== Rwdd2b, RWD domain-containing protein 2B, Mus musculus ==

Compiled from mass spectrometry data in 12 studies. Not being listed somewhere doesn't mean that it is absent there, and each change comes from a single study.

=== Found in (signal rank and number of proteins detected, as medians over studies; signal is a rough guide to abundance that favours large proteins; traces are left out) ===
  activated CD4+ T cells [#2800 of 4400 (1 study)]
  CD8+ T cells [#3700 of 7200 (2 studies, 3000 to 4500)]
  IMG microglial cells [#4500 of 8100 (1 study)]
  blood progenitor cells [#5400 of 8300 (1 study)]
  Hepa 1-6 cells [#5200 of 7800 (1 study)]

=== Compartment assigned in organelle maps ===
  cytoplasm [liver]

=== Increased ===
  LPS and IL-4 (24 h) vs naive — CD19+ B cells sorted from lymph nodes of adult C57BL/6 mice — 11× (n=3)
  CD3/CD28 stimulation for 48 h vs not stimulated, Foxk1 knockout — CD8+ T cells from wild-type mice — 2.2× (n=4)

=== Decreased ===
  MYCi361 vs untreated, both activated — primary B cells from mouse lymph nodes — 1.7× (n=3)
  anti-IgM + anti-CD40 + IL-4 (40 h) vs naive — B cells purified from lymph nodes of adult C57BL/6 mice — 2.7× (n=3)
  anti-IgM + IL-4 (40 h) vs naive — B cells purified from lymph nodes of adult C57BL/6 mice — 3.4× (n=3)
  wild-type C. rodentium-attached cells (6 dpi) vs uninfected — EpCAM+ colonic epithelial cells sorted from distal colon of C57BL/6 mice — 1.5× (n=3)
  CRM12 C. rodentium-attached cells (6 dpi) vs uninfected — EpCAM+ colonic epithelial cells sorted from distal colon of C57BL/6 mice — 1.6× (n=3)
  Elp3 knockout vs control, both with 50 nM rapamycin — mouse EPP2 pancreatic cancer cells with doxycycline-induced Cas9 — 1.6× (n=5)

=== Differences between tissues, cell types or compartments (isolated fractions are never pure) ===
  kidney vs liver, ZT7 — Mus musculus nuclear extract — 2.4× higher (n=3)
  lung vs liver, ZT7 — Mus musculus nuclear extract — quantified only in Liver ZT7 (n=3)
  lung vs liver, ZT10 — Mus musculus nuclear extract — quantified only in Liver ZT10 (n=3)